## Protein content of mouse ileum from Abcb1a knockout and wild-type FVB mice (1 to 263 of 1578)

Ileum biopsies were taken from mice lacking Abcb1a, which encodes the P-glycoprotein efflux pump, and from wild-type mice of the same background. The mice were fed either a casein-based diet or one rich in red meat. Abcb1a-deficient mice spontaneously develop colitis and are used as a model of inflammatory bowel disease. All genotypes and diets are combined here to describe the ileal proteome as a whole.

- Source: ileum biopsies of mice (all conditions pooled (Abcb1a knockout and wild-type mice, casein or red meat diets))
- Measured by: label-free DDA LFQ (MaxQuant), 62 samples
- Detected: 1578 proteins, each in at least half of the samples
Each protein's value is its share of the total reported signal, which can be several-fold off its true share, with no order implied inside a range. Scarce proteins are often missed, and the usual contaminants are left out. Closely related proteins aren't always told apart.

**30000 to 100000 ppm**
- Actc1/Acta1, Actin, alpha cardiac muscle 1 [P68033]
- Fabp6, Gastrotropin [P51162]
- Krt8, Keratin, type II cytoskeletal 8 [P11679]
- Myh11, Myosin-11 [E9QPE7]

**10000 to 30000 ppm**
- Ahnak, AHNAK nucleoprotein [E9Q616]
- Calm1, Calmodulin [Q3UKW2]
- Calr, Calreticulin [P14211]
- Des, Desmin [P31001]
- Flna, Filamin-A [Q8BTM8]
- Krt19, Keratin, type I cytoskeletal 19 [P19001]
- Ldha, L-lactate dehydrogenase A chain [P06151]

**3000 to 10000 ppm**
- Actg1, Actin, cytoplasmic 2 [P63260]
- Actn1, Alpha-actinin-1 [Q7TPR4]
- Actn4, Alpha-actinin-4 [P57780]
- Anxa6, Annexin A6 [P14824]
- Arhgdia, Rho GDP-dissociation inhibitor 1 [Q99PT1]
- Atp1a1, Sodium/potassium-transporting ATPase subunit alpha-1 [Q8VDN2]
- Atp5f1a, ATP synthase F(1) complex subunit alpha, mitochondrial [Q03265]
- Atp5f1b, ATP synthase F(1) complex catalytic subunit beta, mitochondrial [P56480]
- Ckb, Creatine kinase B-type [Q04447]
- Col6a3, Collagen alpha-3(VI) chain [E9PWQ3]
- Eef2, Elongation factor 2 [P58252]
- Eno1, Alpha-enolase [P17182]
- H2ac12/H2aj/H2ac15/…, Histone H2A type 1-H [Q8CGP6]
- H4c1, Histone H4 [P62806]
- Hba, Hemoglobin subunit alpha [P01942]
- Hbb-b1, Hemoglobin subunit beta-1 [P02088]
- Hmgb1, High mobility group protein B1 [P63158]
- Hsp90ab1, Heat shock protein HSP 90-beta [P11499]
- Hsp90b1, Endoplasmin [P08113]
- Hspa5, Endoplasmic reticulum chaperone BiP [P20029]
- Hspa8, Heat shock cognate 71 kDa protein [P63017]
- Lgals4, Galectin-4 [Q8K419]
- Lmna, Prelamin-A/C [P48678]
- Mdh1, Malate dehydrogenase, cytoplasmic [P14152]
- Mdh2, Malate dehydrogenase, mitochondrial [P08249]
- Myh14, Myosin-14 [Q6URW6]
- Myh9, Myosin-9 [Q8VDD5]
- Myl10, Myosin, light chain 10, regulatory [A0A0G2JDZ4]
- Myl6, Myosin light polypeptide 6 [Q60605]
- Myl9, Myosin regulatory light polypeptide 9 [Q9CQ19]
- Nme2, Nucleoside diphosphate kinase B [Q01768]
- Pdia3, Protein disulfide-isomerase A3 [P27773]
- Ppia, Peptidyl-prolyl cis-trans isomerase A [P17742]
- Rplp2, Large ribosomal subunit protein P2 [P99027]
- Sptan1, Spectrin alpha chain, non-erythrocytic 1 [A3KGU7]
- Tagln, Transgelin [P37804]
- Tkt, Transketolase [P40142]
- Tmsb4x, Thymosin beta-4 [P20065]
- Tpm1, Tropomyosin 1, alpha [F8WID5]
- Tpm2, Tropomyosin beta chain [P58774]
- Tuba1b, Tubulin alpha-1B chain [P05213]
- Txn, Thioredoxin [P10639]
- Vcl, Vinculin [Q64727]
- Vil1, Villin-1 [Q62468]
- Vim, Vimentin [P20152]
- Ywhaz, 14-3-3 protein zeta/delta [P63101]

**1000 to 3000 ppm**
- Acaa2, 3-ketoacyl-CoA thiolase, mitochondrial [Q8BWT1]
- Agr2, Anterior gradient protein 2 homolog [O88312]
- Alb, Albumin [P07724]
- Aldh1a1, Aldehyde dehydrogenase 1A1 [P24549]
- Aldh1b1, Aldehyde dehydrogenase X, mitochondrial [Q9CZS1]
- Aldoa, Fructose-bisphosphate aldolase A [P05064]
- Anpep, Aminopeptidase N [P97449]
- Anxa2, Annexin A2 [P07356]
- Anxa5, Annexin A5 [P48036]
- Aoc3, Amine oxidase [copper-containing] 3 [O70423]
- Atp1b1, Sodium/potassium-transporting ATPase subunit beta-1 [P14094]
- Atp2a2, Sarcoplasmic/endoplasmic reticulum calcium ATPase 2 [O55143]
- Cald1, Caldesmon 1 [E9QA15]
- Cap1, Adenylyl cyclase-associated protein 1 [P40124]
- Cfl1, Cofilin-1 [P18760]
- Cltc, Clathrin heavy chain 1 [Q68FD5]
- Cndp2, Cytosolic non-specific dipeptidase [Q9D1A2]
- Cnn1, Calponin-1 [Q08091]
- Col1a1, Collagen alpha-1(I) chain [P11087]
- Col6a1, Collagen alpha-1(VI) chain [Q04857]
- Col6a2, Collagen alpha-2(VI) chain [Q02788]
- Dbi, Acyl-CoA-binding protein [P31786]
- Dpysl2, Dihydropyrimidinase-related protein 2 [O08553]
- Dstn, Destrin [Q9R0P5]
- Dync1h1, Cytoplasmic dynein 1 heavy chain 1 [Q9JHU4]
- Eef1a1, Elongation factor 1-alpha 1 [P10126]
- Eif5a/Eif5a2, Eukaryotic translation initiation factor 5A-1 [P63242]
- Fabp4, Fatty acid-binding protein, adipocyte [P04117]
- Fasn, Fatty acid synthase [P19096]
- Flnb, Filamin-B [Q80X90]
- Fn1, Fibronectin [P11276]
- Gapdh, Glyceraldehyde-3-phosphate dehydrogenase [P16858]
- Glud1, Glutamate dehydrogenase 1, mitochondrial [P26443]
- Gpi, Glucose-6-phosphate isomerase [P06745]
- H1-3, Histone H1.3 [P43277]
- H1-4, Histone H1.4 [P43274]
- H2ac20/Hist2h2aa1, Histone H2A type 2-C [Q64523]
- Hbb-b2, Hemoglobin subunit beta-2 [P02089]
- Hnrnpa2b1, Heterogeneous nuclear ribonucleoproteins A2/B1 [O88569]
- Hnrnpa3, Heterogeneous nuclear ribonucleoprotein A3 [Q8BG05]
- Hnrnpk, Heterogeneous nuclear ribonucleoprotein K [P61979]
- Hsp90aa1, Heat shock protein HSP 90-alpha [P07901]
- Hspd1, 60 kDa heat shock protein, mitochondrial [P63038]
- Hspg2, Basement membrane-specific heparan sulfate proteoglycan core protein [B1B0C7]
- Iqgap1, Ras GTPase-activating-like protein IQGAP1 [Q9JKF1]
- Krt18, Keratin, type I cytoskeletal 18 [P05784]
- Krt20, Keratin, type I cytoskeletal 20 [Q9D312]
- Lamc1, Laminin subunit gamma-1 [P02468]
- Lgals2, Galectin-2 [Q9CQW5]
- Maoa, Amine oxidase [flavin-containing] A [Q64133]
- Mylk, Myosin light chain kinase, smooth muscle [Q6PDN3]
- Ncl, Nucleolin [P09405]
- P4hb, Protein disulfide-isomerase [P09103]
- Pabpc1, Polyadenylate-binding protein 1 [P29341]
- Pdia6, Protein disulfide-isomerase A6 [Q922R8]
- Pebp1, Phosphatidylethanolamine-binding protein 1 [P70296]
- Pfn1, Profilin-1 [P62962]
- Pgm5, Phosphoglucomutase-like protein 5 [Q8BZF8]
- Pkm, Pyruvate kinase PKM [P52480]
- Pls1, Plastin-1 [Q3V0K9]
- Prdx1, Peroxiredoxin-1 [P35700]
- Prdx5, Peroxiredoxin-5, mitochondrial [P99029]
- Rack1, Small ribosomal subunit protein RACK1 [P68040]
- Rpl11, Large ribosomal subunit protein uL5 [Q9CXW4]
- Rpl17, Large ribosomal subunit protein uL22 [Q9CPR4]
- Rpl4, Large ribosomal subunit protein uL4 [Q9D8E6]
- Rpsa, Small ribosomal subunit protein uS2 [P14206]
- Set, Protein SET [Q9EQU5]
- Sis, Sucrase-isomaltase, intestinal [F8VQM5]
- Sptbn1, Spectrin beta chain, non-erythrocytic 1 [Q62261]
- Tagln2, Transgelin-2 [Q9WVA4]
- Taldo1, Transaldolase [Q93092]
- Tf, Serotransferrin [Q921I1]
- Tgfbi, Transforming growth factor-beta-induced protein ig-h3 [P82198]
- Tgm2, Protein-glutamine gamma-glutamyltransferase 2 [P21981]
- Tln1, Talin-1 [P26039]
- Tpi1, Triosephosphate isomerase [P17751]
- Tpm3, Tropomyosin alpha-3 chain [P21107]
- Tubb4b/Tubb4a, Tubulin beta-4B chain [P68372]
- Uqcrfs1, Cytochrome b-c1 complex subunit Rieske, mitochondrial [Q9CR68]
- Vcp, Transitional endoplasmic reticulum ATPase [Q01853]
- Wdr1, WD repeat-containing protein 1 [O88342]
- Ywhae, 14-3-3 protein epsilon [P62259]

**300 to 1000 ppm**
- Acadl, Long-chain specific acyl-CoA dehydrogenase, mitochondrial [P51174]
- Aco2, Aconitate hydratase, mitochondrial [Q99KI0]
- Actr3, Actin-related protein 3 [Q99JY9]
- Ahcy, Adenosylhomocysteinase [P50247]
- Aldh2, Aldehyde dehydrogenase, mitochondrial [P47738]
- Aldob, Fructose-bisphosphate aldolase B [Q91Y97]
- Anxa4, Annexin A4 [P97429]
- Arpc2, Actin-related protein 2/3 complex subunit 2 [Q9CVB6]
- Atic, Bifunctional purine biosynthesis protein ATIC [Q9CWJ9]
- Atp5pf, ATP synthase peripheral stalk subunit F6, mitochondrial [P97450]
- Bsg, Basigin [P18572]
- Canx, Calnexin [P35564]
- Capza2, F-actin-capping protein subunit alpha-2 [P47754]
- Capzb, F-actin-capping protein subunit beta [P47757]
- Cat, Catalase [P24270]
- Cav1, Caveolin-1 [P49817]
- Cavin1, Caveolae-associated protein 1 [O54724]
- Cbx3, Chromobox protein homolog 3 [P23198]
- Cct8, T-complex protein 1 subunit theta [P42932]
- Cdh1, Cadherin-1 [P09803]
- Cdh17, Cadherin-17 [Q9R100]
- Ckmt1, Creatine kinase U-type, mitochondrial [P30275]
- Clca1, Calcium-activated chloride channel regulator 1 [Q9D7Z6]
- Cmpk1, UMP-CMP kinase [Q9DBP5]
- Col12a1, Collagen alpha-1(XII) chain [Q60847]
- Col4a2, Collagen alpha-2(IV) chain [P08122]
- Col6a4, Collagen alpha-4(VI) chain [A2AX52]
- Copb1, Coatomer subunit beta [Q9JIF7]
- Cox5b, Cytochrome c oxidase subunit 5B, mitochondrial [P19536]
- Cps1, Carbamoyl-phosphate synthase [ammonia], mitochondrial [Q8C196]
- Cs, Citrate synthase, mitochondrial [Q9CZU6]
- Cyb5a, Cytochrome b5 [P56395]
- Cyb5r3, NADH-cytochrome b5 reductase 3 [Q9DCN2]
- Dhx9, ATP-dependent RNA helicase A [O70133]
- Dld, Dihydrolipoyl dehydrogenase, mitochondrial [O08749]
- Echs1, Enoyl-CoA hydratase, mitochondrial [Q8BH95]
- Eci1, Enoyl-CoA delta isomerase 1, mitochondrial [P42125]
- Eef1d, Elongation factor 1-delta [P57776]
- Eef1g, Elongation factor 1-gamma [Q9D8N0]
- Efhd2, EF-hand domain-containing protein D2 [Q9D8Y0]
- Eif4a1, Eukaryotic initiation factor 4A-I [P60843]
- Enpep, Glutamyl aminopeptidase [P16406]
- Fabp2, Fatty acid-binding protein, intestinal [P55050]
- Fcgbp, Mucin-2 [E9Q9C6]
- Fh, Fumarate hydratase, mitochondrial [P97807]
- Flnc, Filamin-C [Q8VHX6]
- Gdi2, Rab GDP dissociation inhibitor beta [Q61598]
- Gfpt1, Glutamine--fructose-6-phosphate aminotransferase [isomerizing] 1 [P47856]
- Golga4, Golgin subfamily A member 4 [Q91VW5]
- Got1, Aspartate aminotransferase, cytoplasmic [P05201]
- Got2, Aspartate aminotransferase, mitochondrial [P05202]
- Gstp1/Gstp2, Glutathione S-transferase P 1 [P19157]
- H1-5, Histone H1.5 [P43276]
- H2-Ab1, H-2 class II histocompatibility antigen, A-Q beta chain [P06342]
- H2-L, H-2 class I histocompatibility antigen, L-D alpha chain [P01897]
- Hadha, Trifunctional enzyme subunit alpha, mitochondrial [Q8BMS1]
- Hmgb2, High mobility group protein B2 [P30681]
- Hnrnpab, Heterogeneous nuclear ribonucleoprotein A/B [Q99020]
- Hnrnpd, Heterogeneous nuclear ribonucleoprotein D0 [Q60668]
- Hnrnpl, Heterogeneous nuclear ribonucleoprotein L [Q8R081]
- Hspa9, Stress-70 protein, mitochondrial [P38647]
- Hyou1, Hypoxia up-regulated protein 1 [Q9JKR6]
- Idh1, Isocitrate dehydrogenase [NADP] cytoplasmic [O88844]
- Idh2, Isocitrate dehydrogenase [NADP], mitochondrial [P54071]
- Immt, MICOS complex subunit Mic60 [Q8CAQ8]
- Kpnb1, Importin subunit beta-1 [P70168]
- Krt7, Keratin, type II cytoskeletal 7 [Q9DCV7]
- Lama5, Laminin subunit alpha-5 [Q61001]
- Lamb1, Laminin subunit beta-1 [P02469]
- Lamb2, Laminin subunit beta-2 [Q61292]
- Lcp1, Plastin-2 [Q61233]
- Lmnb1, Lamin-B1 [P14733]
- Lta4h, Leukotriene A-4 hydrolase [P24527]
- Me2, NAD-dependent malic enzyme, mitochondrial [Q99KE1]
- Mttp, Microsomal triglyceride transfer protein large subunit [O08601]
- Myl12a, Myosin, light chain 12A, regulatory, non-sarcomeric [Q6ZWQ9]
- Npm1, Nucleophosmin [Q61937]
- Oat, Ornithine aminotransferase, mitochondrial [P29758]
- Ogdh, 2-oxoglutarate dehydrogenase complex component E1 [Q60597]
- Otc, Ornithine transcarbamylase, mitochondrial [P11725]
- Pa2g4, Proliferation-associated protein 2G4 [P50580]
- Pdia4, Protein disulfide-isomerase A4 [P08003]
- Pgk1, Phosphoglycerate kinase 1 [P09411]
- Pgm1, Phosphoglucomutase-1 [Q9D0F9]
- Pitpna, Phosphatidylinositol transfer protein alpha isoform [P53810]
- Plec, Plectin [Q9QXS1]
- Pnp, Purine nucleoside phosphorylase [P23492]
- Prdx6, Peroxiredoxin-6 [O08709]
- Psme1, Proteasome activator complex subunit 1 [P97371]
- Pycard, Apoptosis-associated speck-like protein containing a CARD [Q9EPB4]
- Pygb, Glycogen phosphorylase, brain form [Q8CI94]
- Qdpr, Dihydropteridine reductase [Q8BVI4]
- Rab14, Ras-related protein Rab-14 [Q91V41]
- Rpl10a, Large ribosomal subunit protein uL1 [P53026]
- Rplp0, Large ribosomal subunit protein uL10 [D3YVM5]
- Rpn1, Dolichyl-diphosphooligosaccharide--protein glycosyltransferase subunit 1 [Q91YQ5]
- Rpn2, Dolichyl-diphosphooligosaccharide--protein glycosyltransferase subunit 2 [Q9DBG6]
- Rps13, Small ribosomal subunit protein uS15 [P62301]
- Rps2, Small ribosomal subunit protein uS5 [P25444]
- Rps20, Small ribosomal subunit protein uS10 [P60867]
- Rps3, Small ribosomal subunit protein uS3 [P62908]
- Rps6, Small ribosomal subunit protein eS6 [P62754]
- Rps9, Small ribosomal subunit protein uS4 [Q6ZWN5]
- Rrbp1, Ribosome-binding protein 1 [Q99PL5]
- Scin, Scinderin [Q60604]
- Septin2, Septin-2 [P42208]
- Sh3bgrl, Adapter Sh3bgrl [Q9JJU8]
- Slc25a24, Mitochondrial adenyl nucleotide antiporter SLC25A24 [Q8BMD8]
- Slc25a4, ADP/ATP translocase 1 [P48962]
- Slc25a5, ADP/ATP translocase 2 [P51881]
- Sod2, Superoxide dismutase [Mn], mitochondrial [P09671]
- Sub1, Activated RNA polymerase II transcriptional coactivator p15 [P11031]
- Suox, Sulfite oxidase, mitochondrial [Q8R086]
- Synm, Synemin [Q70IV5]
- Tnc, Tenascin [Q80YX1]
- Tpm4, Tropomyosin alpha-4 chain [Q6IRU2]
- Tufm, Elongation factor Tu, mitochondrial [Q8BFR5]
- Txndc5, Thioredoxin domain-containing protein 5 [Q91W90]
- Uqcrc2, Cytochrome b-c1 complex subunit 2, mitochondrial [Q9DB77]
- Vdac1, Non-selective voltage-gated ion channel VDAC1 [Q60932]
- Vps13d, Vacuolar protein sorting 13D [B1ART1]
- Vps35, Vacuolar protein sorting-associated protein 35 [Q9EQH3]
- Ywhaq, 14-3-3 protein theta [P68254]

Gastrotropin (Fabp6), the bile-acid-binding protein of ileal enterocytes, ranks near the top, which fits the small-intestinal origin. Smooth muscle proteins such as myosin-11, desmin and transgelin are prominent because the biopsies include the muscular wall as well as the mucosa. Hemoglobin chains reflect blood within the tissue.